**PI 17:0_18:1**

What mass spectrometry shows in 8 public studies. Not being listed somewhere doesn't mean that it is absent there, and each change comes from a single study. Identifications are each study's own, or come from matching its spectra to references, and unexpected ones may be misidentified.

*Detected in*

  HEK293 cells (Homo sapiens) [1 study]
  tongue (Homo sapiens) [1 study]
  A375 cells (Homo sapiens) [1 study]
  blood plasma (Homo sapiens) [1 study]
  RCC4 cells (Homo sapiens) [1 study]
  brain (Mus musculus) [1 study]
  liver (Mus musculus) [1 study]
  small intestine (Mus musculus) [1 study]
  heart ventricle (Mus musculus) [1 study]
  blood plasma (Mus musculus) [1 study]
  CD8+ T cells (Mus musculus) [1 study]

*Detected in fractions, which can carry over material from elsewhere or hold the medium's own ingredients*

  kidney cortex, mitochondria (Rattus norvegicus) [1 study]

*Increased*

  alkylglycerol diet vs standard chow, in non-transgenic mice — ventricles of 26-week-old female mice — 4x (n=11)
  alkylglycerol diet vs standard chow, in dilated cardiomyopathy — ventricles of 26-week-old male mice — 1.7x (n=8)
  alkylglycerol diet vs standard chow, in non-transgenic mice — ventricles of 26-week-old male mice — 2.3x (n=7)

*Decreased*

  vemurafenib-resistant vs parental — human A375 melanoma cells — 1.9x (n=4)
  ranolazine vs no ranolazine, in vemurafenib-resistant cells — human A375 melanoma cells — 2x (n=4)
  alkylglycerol diet vs standard chow, in dilated cardiomyopathy — blood plasma of 26-week-old male mice — 2.4x (n=8)
  phosphoethanolamine (3 days) vs control medium — activated OT-I CD8+ T cells from mice expanded in culture — 2.5x (n=5)
  phosphoethanolamine (5 days) vs control medium — activated OT-I CD8+ T cells from mice expanded in culture — 2.3x (n=5)